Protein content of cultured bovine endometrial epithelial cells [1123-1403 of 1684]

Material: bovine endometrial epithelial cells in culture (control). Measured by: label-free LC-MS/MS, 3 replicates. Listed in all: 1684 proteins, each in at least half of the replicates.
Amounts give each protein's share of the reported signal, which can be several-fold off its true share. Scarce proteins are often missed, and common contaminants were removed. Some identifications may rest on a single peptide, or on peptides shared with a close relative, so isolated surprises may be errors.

Trifunctional purine biosynthetic protein adenosine-3 (GART): 36 ppm; PEST proteolytic signal-containing nuclear protein (PCNP): 36 ppm; Peptidyl-prolyl cis-trans isomerase C (PPIC): 36 ppm; Signal transducer and activator of transcription (STAT3): 36 ppm; YLP motif containing 1 (YLPM1): 36 ppm; cAMP-dependent protein kinase type II-alpha regulatory subunit (PRKAR2A): 36 ppm; Citrate hydro-lyase (ACO1): 36 ppm; SETMAR protein (SETMAR): 36 ppm; EEFSEC protein (EEFSEC): 36 ppm; Large ribosomal subunit protein eL43 (RPL37A): 35 ppm; Apoptosis inhibitor 5 (API5): 35 ppm.
H1.2 linker histone, cluster member (H1-2): 35 ppm; Eukaryotic translation initiation factor 4H (EIF4H): 35 ppm; Similar to prefoldin subunit 2 (Q862M6): 35 ppm; NADH dehydrogenase (Ubiquinone) 1 alpha subcomplex, 9, 39kDa (NDUFA9): 35 ppm; Late endosomal/lysosomal adaptor and MAPK and MTOR activator 1 (LAMTOR1): 35 ppm; Short-chain specific acyl-CoA dehydrogenase, mitochondrial (ACADS): 35 ppm; AP complex subunit beta (AP1B1): 35 ppm; Tumor protein D52 (TPD52): 35 ppm; Mitochondrial carrier homolog 2 (MTCH2): 35 ppm; PRP4 pre-mRNA-processing factor 4 homolog (PRPF4B): 35 ppm; Adducin 1 (ADD1): 35 ppm.
Clathrin interactor 1 (CLINT1): 34 ppm; V-type proton ATPase subunit G 1 (ATP6V1G1): 34 ppm; Cytoskeleton associated protein 5 (CKAP5): 34 ppm; Endoplasmic reticulum junction formation protein lunapark (LNPK): 34 ppm; Isocitrate dehydrogenase [NAD] subunit beta, mitochondrial (IDH3B): 34 ppm; G protein pathway suppressor 1 (GPS1): 34 ppm; Prostaglandin reductase 1 (PTGR1): 34 ppm; Large ribosomal subunit protein bL12m (MRPL12): 34 ppm; Radixin (RDX): 34 ppm; 2',3'-cyclic-nucleotide 3'-phosphodiesterase (CNP): 34 ppm; DNA-directed RNA polymerases I, II, and III subunit RPABC1 (POLR2E): 34 ppm.
Coatomer subunit epsilon (COPE): 34 ppm; Solute carrier family 25 (Carnitine/acylcarnitine translocase), member 20 (SLC25A20): 33 ppm; Cytokine induced protein 29 kDa (CIP29): 33 ppm; UPF1 RNA helicase and ATPase (UPF1): 33 ppm; Adipogenesis regulatory factor (ADIRF): 33 ppm; Eukaryotic translation initiation factor 1 (EIF1): 33 ppm; NADH dehydrogenase [ubiquinone] 1 beta subcomplex subunit 11, mitochondrial (NDUFB11): 33 ppm; Cathepsin Z (CTSZ): 33 ppm; TIA1 cytotoxic granule associated RNA binding protein like 1 (TIAL1): 33 ppm; Ribosomal protein S6 kinase (RPS6KA3): 33 ppm; Alpha-L-iduronidase (IDUA): 33 ppm.
Bleomycin hydrolase (BLMH): 32 ppm; Cytoplasmic FMR1-interacting protein (CYFIP1): 32 ppm; Polyadenylate-binding protein 2 (PABPN1): 32 ppm; Heme-binding protein 1 (HEBP1): 32 ppm; CEBPZ protein (CEBPZ): 32 ppm; Nucleobindin 2 (NUCB2): 32 ppm; ATP-dependent 6-phosphofructokinase (PFKP): 32 ppm; CAP-Gly domain containing linker protein 2 (CLIP2): 31 ppm; Ankyrin repeat domain-containing protein 65 (ANKRD65): 31 ppm; Septin-11 (SEPTIN11): 31 ppm; V-type proton ATPase subunit E 1 (ATP6V1E1): 31 ppm.
Sulfurtransferase (MPST): 31 ppm; Uncharacterized protein (A0A3Q1MHP8): 31 ppm; Endoplasmic reticulum metallopeptidase 1 (ERMP1): 31 ppm; ATP-dependent RNA helicase DDX19A (DDX19A): 31 ppm; GLI pathosis related 2 (GLIPR2): 31 ppm; S-phase kinase-associated protein 1 (LOC112448833): 31 ppm; 116 kDa U5 small nuclear ribonucleoprotein component (EFTUD2): 31 ppm; Small nuclear ribonucleoprotein F (SNRPF): 31 ppm; Uncharacterized protein (LOC112441484): 31 ppm; Mitochondrial import inner membrane translocase subunit TIM44 (TIMM44): 31 ppm; FACT complex subunit SSRP1 (SSRP1): 31 ppm.
Retina ubiquilin (UBQLN1): 30 ppm; Metalloproteinase inhibitor 1 (TIMP1): 30 ppm; Fructose-bisphosphatase (B2KJ42): 30 ppm; N-acyl-L-amino-acid amidohydrolase (ACY1): 30 ppm; Protein tyrosine kinase 7 (inactive) (PTK7): 30 ppm; Protein phosphatase 1 regulatory subunit 7 (PPP1R7): 30 ppm; Receptor for retinol uptake STRA6 (STRA6): 30 ppm; 10-formyltetrahydrofolate dehydrogenase (ALDH1L2): 30 ppm; Galactokinase (GALK1): 30 ppm; LIM zinc finger domain containing 1 (LIMS1): 30 ppm; Acyl-CoA thioesterase 7 (ACOT7): 30 ppm.
cAMP-regulated phosphoprotein 19 (ARPP19): 30 ppm; S-formylglutathione hydrolase (ESD): 30 ppm; Triokinase/FMN cyclase (TKFC): 29 ppm; U6 snRNA-associated Sm-like protein LSm3 (LSM3): 29 ppm; Peptidyl-prolyl cis-trans isomerase NIMA-interacting 1 (PIN1): 29 ppm; Transmembrane p24 trafficking protein 4 (TMED4): 29 ppm; Adrenodoxin, mitochondrial (FDX1): 29 ppm; PJA2 protein (PJA2): 29 ppm; RNA-binding protein Luc7-like (LOC516355): 29 ppm; Mitogen-activated protein kinase 8 interacting protein 3 (MAPK8IP3): 29 ppm; Protein FAM162A (FAM162A): 29 ppm.
Ubiquitin carboxyl-terminal hydrolase 10 (USP10): 29 ppm; Acidic (Leucine-rich) nuclear phosphoprotein 32 family, member E (ANP32E): 29 ppm; Cleavage and polyadenylation specificity factor subunit 5 (NUDT21): 29 ppm; RNA-binding protein 8A (RBM8A): 29 ppm; Poly(A) polymerase (PAPOLA): 29 ppm; EMD protein (EMD): 29 ppm; N-acetylglucosamine-6-sulfatase (GNS): 29 ppm; DAPK3 protein (DAPK3): 29 ppm; Thymopoietin (TMPO): 29 ppm; 26S proteasome non-ATPase regulatory subunit 3 (PSMD3): 29 ppm; Homeobox protein cut-like (CUX1): 29 ppm.
Proteasome 26S non-ATPase subunit 7 (PSMD7): 28 ppm; Alpha-mannosidase (MAN2A1): 28 ppm; Serine/threonine-protein phosphatase (PPP3CA): 28 ppm; Alpha-actinin-3 (ACTN3): 28 ppm, detected in 2 of 3; RAB11 family interacting protein 3 (RAB11FIP3): 28 ppm; Ras-related protein Rab-8A (RAB8A): 28 ppm; Nucleolar protein 56 (NOP56): 28 ppm; Crumbs cell polarity complex component 2 (CRB2): 28 ppm; RNA helicase (DDX46): 28 ppm; ATP synthase peripheral stalk subunit F6 (ATP5PF): 28 ppm; Regulator of microtubule dynamics protein 1 (RMDN1): 28 ppm.
Phospholipid hydroperoxide glutathione peroxidase (GPX4): 28 ppm; Tropomodulin 3 (TMOD3): 28 ppm; EXOSC6 protein (EXOSC6): 28 ppm; Heat shock protein 75 kDa, mitochondrial (TRAP1): 28 ppm; Small glutamine-rich tetratricopeptide repeat-containing protein alpha (SGTA): 28 ppm; 26S proteasome non-ATPase regulatory subunit 9 (PSMD9): 28 ppm; PGAM family member 5, mitochondrial serine/threonine protein phosphatase (PGAM5): 27 ppm; Testin (TES): 27 ppm; Thyroid hormone receptor associated protein 3 (THRAP3): 27 ppm; Dihydrolipoyllysine-residue acetyltransferase component of pyruvate dehydrogenase complex (DLAT): 27 ppm; MICOS complex subunit MIC13 (MICOS13): 27 ppm.
Ubiquitin-conjugating enzyme E2 K (UBE2K): 27 ppm; Peptidyl-tRNA hydrolase 2, mitochondrial (PTRH2): 27 ppm; Dynein light intermediate chain (DYNC1LI2): 27 ppm, detected in 2 of 3; Mitochondrial fission 1 protein (FIS1): 27 ppm; TRIM (TRIM5): 27 ppm; Neuroplastin (NPTN): 27 ppm; RALY protein (RALY): 27 ppm; Transmembrane protein 33 (TMEM33): 27 ppm; Histidine--tRNA ligase, cytoplasmic (HARS1): 27 ppm; Casein kinase II subunit beta (Csnk2b-Ly6g5b): 27 ppm; Eukaryotic initiation factor 4A-III (EIF4A3): 27 ppm.
COP9 signalosome complex subunit 6 (COPS6): 27 ppm; PDZ and LIM domain protein 2 (PDLIM2): 26 ppm; Mitochondrial adenyl nucleotide antiporter SLC25A24 (SLC25A24): 26 ppm; Kinesin-like protein (KIF5C): 26 ppm; Acetoacetyl-CoA synthetase (AACS): 26 ppm; Phosphatidylinositol transfer protein alpha isoform (PITPNA): 26 ppm; Aldehyde dehydrogenase 1 family member A3 (ALDH1A3): 26 ppm; Ubiquitin-conjugating enzyme E2 variant 2 (UBE2V2): 26 ppm; Mitochondrial-processing peptidase subunit beta (PMPCB): 26 ppm; Transmembrane 9 superfamily member (TM9SF2): 25 ppm; Endopeptidase SP18 (Q9BDH8): 25 ppm.
Heat Shock Protein 70 (HSP70): 25 ppm; Signal peptidase complex subunit 3 (SPCS3): 25 ppm; Cytochrome c oxidase subunit 6A1, mitochondrial (COX6A1): 25 ppm; Uncharacterized protein (ACTR3B): 25 ppm; Procollagen-proline 3-dioxygenase (P3H2): 25 ppm, detected in 2 of 3; GDP-D-glucose phosphorylase 1 (GDPGP1): 25 ppm; Dolichyl-diphosphooligosaccharide--protein glycotransferase (STT3A): 25 ppm; Histone-binding protein RBBP4 (RBBP4): 25 ppm; Serine/threonine kinase 26 (STK26): 25 ppm; Peptidyl-prolyl cis-trans isomerase FKBP2 (FKBP2): 25 ppm; Nuclear migration protein nudC (NUDC): 25 ppm.
Acyl carrier protein, mitochondrial (NDUFAB1): 25 ppm; Signal recognition particle 68kDa (SRP68): 25 ppm; Steroid receptor RNA activator 1 (SRA1): 25 ppm; Signal recognition particle subunit SRP72 (SRP72): 25 ppm; Small nuclear ribonucleoprotein G (A0A3Q1N9V4): 25 ppm; NADH dehydrogenase [ubiquinone] iron-sulfur protein 7, mitochondrial (NDUFS7): 24 ppm; Heteroous nuclear ribonucleoprotein A0 (HNRNPA0): 24 ppm; Ester hydrolase C11orf54 homolog (Q2HJH3): 24 ppm; TRIO and F-actin binding protein (TRIOBP): 24 ppm; Spermidine synthase (SRM): 24 ppm; 6-phosphofructo-2-kinase/fructose-2,6-bisphosphatase 2 (PFKFB2): 24 ppm.
Glutathione peroxidase 7 (GPX7): 24 ppm; Methyl-CpG-binding protein 2 (MECP2): 24 ppm; NADH dehydrogenase [ubiquinone] iron-sulfur protein 6, mitochondrial (NDUFS6): 24 ppm; Extended synaptotagmin 1 (ESYT1): 24 ppm; Delta-1-pyrroline-5-carboxylate dehydrogenase, mitochondrial (ALDH4A1): 24 ppm; DNA replication licensing factor MCM3 (MCM3): 24 ppm; WD repeat-containing protein 18 (WDR18): 23 ppm; Uncharacterized protein (A0A3Q1M9G7): 23 ppm; cAMP-dependent protein kinase (PRKACB): 23 ppm; Glutathione synthetase (GSS): 23 ppm; Alpha-dystroglycan (DAG1): 23 ppm.
Dynein light chain roadblock-type 1 (DYNLRB1): 23 ppm; Prolyl endopeptidase (PREP): 23 ppm; Phosphomannomutase (LOC782057): 23 ppm; Transcription elongation factor A protein 2 (TCEA2): 23 ppm; Eukaryotic translation initiation factor 4C (Q56JW9): 23 ppm; Costars family protein ABRACL (ABRACL): 23 ppm; Eukaryotic translation initiation factor 4E (EIF4E): 23 ppm; Alpha-ketoglutarate dehydrogenase component 4 (KGD4): 23 ppm; Polypeptide N-acetylgalactosaminyltransferase 1 (GALNT1): 23 ppm; Sorbin and SH3 domain containing 3 (SORBS3): 23 ppm; BCL2 like 13 (BCL2L13): 22 ppm.
Cullin 4A (CUL4A): 22 ppm; Sequestosome 1 (SQSTM1): 22 ppm; Calcium/calmodulin-dependent protein kinase I (CAMK1): 22 ppm; AP-1 complex subunit mu-1 (AP1M1): 22 ppm; Component 3 of promoter of RISC (TSN): 22 ppm; Protein phosphatase inhibitor 2 (PPP1R2): 22 ppm; Metadherin (MTDH): 22 ppm; Mannose receptor C type 2 (MRC2): 22 ppm; Ras-related protein Rab-5A (RAB5A): 22 ppm; Proline rich coiled-coil 1 (PRRC1): 22 ppm; AP-1 complex subunit gamma (AP1G1): 22 ppm.
RNA helicase (DDX6): 22 ppm; Neural cell adhesion molecule 1 (NCAM1): 22 ppm; Thymopoietin-2 (P01250): 22 ppm; Catalase (CAT): 22 ppm; Putative lipid scramblase CLPTM1 (CLPTM1): 22 ppm, detected in 2 of 3; Protein phosphatase 1 regulatory subunit (PPP1R12A): 22 ppm; Prolyl 3-hydroxylase family member 4 (inactive) (P3H4): 21 ppm; Succinate dehydrogenase [ubiquinone] iron-sulfur subunit, mitochondrial (SDHB): 21 ppm; CBX3 protein (CBX3): 21 ppm; Programmed cell death protein 5 (PDCD5): 21 ppm; Valine--tRNA ligase (VARS1): 21 ppm.
Uncharacterized protein (LOC100848648): 21 ppm; Large ribosomal subunit protein uL13 (RPL13A): 21 ppm; Amino acid transporter (ASCT2): 21 ppm; Aminopeptidase (LNPEP): 21 ppm; PAIP1 protein (PAIP1): 21 ppm; Spermatosis associated serine rich 2 like (SPATS2L): 21 ppm; Ciliary associated calcium binding coiled-coil 1 (CABCOCO1): 21 ppm; Cytochrome b-c1 complex subunit 6, mitochondrial (UQCRH): 21 ppm; Chitinase domain-containing protein 1 (CHID1): 21 ppm, detected in 2 of 3; Latent-transforming growth factor beta-binding protein 2 (LTBP2): 21 ppm; Eukaryotic translation initiation factor 3 subunit L (EIF3L): 21 ppm.
RNA helicase (DDX39A): 21 ppm; FAS-associated factor 2 (FAF2): 20 ppm; Mitochondrial-processing peptidase subunit alpha (PMPCA): 20 ppm; ADP-ribose glycohydrolase MACROD1 (MACROD1): 20 ppm; IGBP1 protein (IGBP1): 20 ppm, detected in 2 of 3; Tyrosine-protein phosphatase non-receptor type 12 (PTPN12): 20 ppm; Platelet-activating factor acetylhydrolase IB subunit alpha (PAFAH1B1): 20 ppm; Allograft inflammatory factor 1-like (AIF1L): 20 ppm; PDZ and LIM domain protein 3 (PDLIM3): 20 ppm; Membrane-associated progesterone receptor component 1 (PGRMC1): 20 ppm; Superoxide dismutase (SOD2): 20 ppm.
V-type proton ATPase subunit d 1 (ATP6V0D1): 20 ppm; Coiled-coil domain-containing protein 160 (CCDC160): 20 ppm; Formylglycinamide ribonucleotide amidotransferase (PFAS): 20 ppm; Prefoldin subunit 6 (PFDN6): 20 ppm; Matrix metalloproteinase-14 (MMP14): 20 ppm, detected in 2 of 3; Adipocyte-type fatty acid-binding protein (FABP4): 19 ppm; C4a anaphylatoxin (LOC107131209): 19 ppm; Parvin alpha (PARVA): 19 ppm; NADH dehydrogenase [ubiquinone] 1 alpha subcomplex subunit 10, mitochondrial (NDUFA10): 19 ppm; Syntaxin binding protein 2 (STXBP2): 19 ppm; FOXO4 protein (FOXO4): 19 ppm.
Eukaryotic translation initiation factor 4 gamma 2 (EIF4G2): 19 ppm; HipN domain-containing protein (A0A3Q1M4L0): 19 ppm, detected in 2 of 3; Nuclear pore complex protein Nup96 (NUP98): 19 ppm; Domain E (GPHN): 19 ppm; ADP-ribosylation factor 6 (ARF6): 19 ppm; Transmembrane protein 214 (TMEM214): 19 ppm; High mobility group protein B2 (HMGB2): 19 ppm; Uridine 5'-monophosphate synthase (UMPS): 19 ppm; CBX5 protein (CBX5): 19 ppm; Eukaryotic translation initiation factor 5B (EIF5B): 19 ppm; STIP1 homology and U-box containing protein 1 (STUB1): 19 ppm.
Beta-2-microglobulin (B2M): 19 ppm; Phenylalanine--tRNA ligase (FARSA): 19 ppm; CRK proto-onco, adaptor protein (CRK): 19 ppm; Lysosomal alpha-mannosidase (MAN2B1): 19 ppm; Neurobeachin like 1 (NBEAL1): 18 ppm; Mitogen-activated protein kinase kinase 2 (MAP2K2): 18 ppm; Programmed cell death protein 4 (PDCD4): 18 ppm, detected in 2 of 3; Conserved oligomeric Golgi complex subunit 5 (COG5): 18 ppm; Spermatid perinuclear RNA-binding protein (STRBP): 18 ppm; EMAP like 1 (EML1): 18 ppm; ADP-ribosylation factor-like 6 interacting protein 1 (ARL6IP1): 18 ppm.
Eukaryotic translation initiation factor 3 subunit G (EIF3G): 18 ppm; FAS-associated death domain protein (FADD): 18 ppm; Glycerophosphocholine phosphodiesterase (GPCPD1): 18 ppm; 26S proteasome regulatory subunit RPN11 (PSMD14): 18 ppm; Protein-ribulosamine 3-kinase (FN3KRP): 18 ppm; Nipsnap homolog 1 (NIPSNAP1): 18 ppm; UDP-glucose--hexose-1-phosphate uridylyltransferase (GALT): 18 ppm; Reticulocalbin 2 (RCN2): 18 ppm; Ribosome maturation protein SBDS (SBDS): 18 ppm; Syntrophin beta 2 (SNTB2): 18 ppm; Tumor protein p53 binding protein 1 (TP53BP1): 17 ppm.
Casein kinase II subunit alpha (CSNK2A1): 17 ppm; NMDA receptor synaptonuclear signaling and neuronal migration factor (NSMF): 17 ppm; Caspase-3 (CASP3): 17 ppm; Fumarylacetoacetase (FAH): 17 ppm; Tubulin folding cofactor E like (TBCEL): 17 ppm; TMX4 protein (TMX4): 17 ppm.